# Sulfur globule protein (ZMO1920), Zymomonas mobilis

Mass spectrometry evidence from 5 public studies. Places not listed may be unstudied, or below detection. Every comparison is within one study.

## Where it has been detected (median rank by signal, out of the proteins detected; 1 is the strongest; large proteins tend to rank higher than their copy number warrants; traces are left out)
- cultured cells | rank 940 of 1400 (1 study)

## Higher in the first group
- Zymomonas mobilis ZM4 cultures in minimal glucose medium | oxygen exposure for 120 min vs anaerobic time zero | 2.1× (n=3)
- extracellular fraction (culture supernatant) of Zymomonas mobilis ZM4 expressing Caulobacter crescentus glycosyl hydrolase GH3 | cellobiose-adapted growth vs glucose growth | 50× (n=3)
- anaerobic minimal-medium cultures of Zymomonas mobilis ZM4 grown on glucose | 6 h vs first sample during ammonium-limited shift to N2 fixation | 3.3× (n=3)
- Zymomonas mobilis ZM4 cultures grown anaerobically | 0.6 M ethanol vs untreated minimal medium | 1.5× (n=3)
- Zymomonas mobilis ZM4 cultures grown anaerobically | 0.1 M isobutanol vs untreated minimal medium | 8.1× (n=4)
- Zymomonas mobilis ZM4 cultures grown anaerobically | 0.15 M isobutanol vs untreated minimal medium | 16× (n=4)

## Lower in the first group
- xylose-utilizing Zymomonas mobilis 2032 cells fermenting synthetic hydrolysate | lignocellulose-derived inhibitors vs none, early-xylose phase | 2.8× (n=3)
- Zymomonas mobilis ZM4 cultures grown anaerobically | 50% hydrolysate vs minimal medium | 2× (n=3)
- Zymomonas mobilis ZM4 cultures grown anaerobically | 100% hydrolysate vs minimal medium | 1.6× (n=3)